# ZMO1440 Porin domain-containing protein in Zymomonas mobilis

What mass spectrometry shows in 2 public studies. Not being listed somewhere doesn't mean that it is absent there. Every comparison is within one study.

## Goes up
- cellobiose-adapted growth vs glucose growth, in cell pellets of Zymomonas mobilis ZM4 expressing Caulobacter crescentus glycosyl hydrolase GH3: 51× (n=3)
- sucrose-adapted growth vs glucose growth, in cell pellets of Zymomonas mobilis ZM4 expressing Caulobacter crescentus glycosyl hydrolase GH3: 3.2× (n=3)
- 6 h vs first sample during ammonium-limited shift to N2 fixation, in anaerobic minimal-medium cultures of Zymomonas mobilis ZM4 grown on glucose: 1.7× (n=3)

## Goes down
- ammonium-limited shift to N2 fixation (1 h) vs ammonium-replete control at 1 h, in anaerobic minimal-medium cultures of Zymomonas mobilis ZM4 grown on glucose: 1.5× (n=2)